Rattus norvegicus Transcription initiation factor TFIID subunit (Taf1)

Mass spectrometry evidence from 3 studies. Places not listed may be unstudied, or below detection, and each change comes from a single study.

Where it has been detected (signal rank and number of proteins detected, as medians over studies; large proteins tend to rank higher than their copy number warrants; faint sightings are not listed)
* NR8383 cells [#1100 of 6000 (1 study)]
* INS-1E cells [#3900 of 10000 (1 study)]
* R28 cells [#2900 of 4200 (1 study)]

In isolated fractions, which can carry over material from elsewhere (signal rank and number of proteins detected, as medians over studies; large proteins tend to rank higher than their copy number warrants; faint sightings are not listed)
* INS-1E cells, nucleus [#1800 of 9300 (1 study)]
* INS-1E cells, membranes [#2500 of 9300 (1 study)]

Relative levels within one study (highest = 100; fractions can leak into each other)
* fractions of INS-1E cells: nucleus 100, membranes 50, whole 26, cytoplasm 8

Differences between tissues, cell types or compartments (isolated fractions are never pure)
* Rattus norvegicus INS-1E cells | cytoplasm vs total lysate | 4-fold lower (n=3)
* Rattus norvegicus INS-1E cells | membrane fraction vs total lysate | 1.5-fold higher (n=3)
* Rattus norvegicus INS-1E cells | nucleus vs total lysate | 3.7-fold higher (n=3)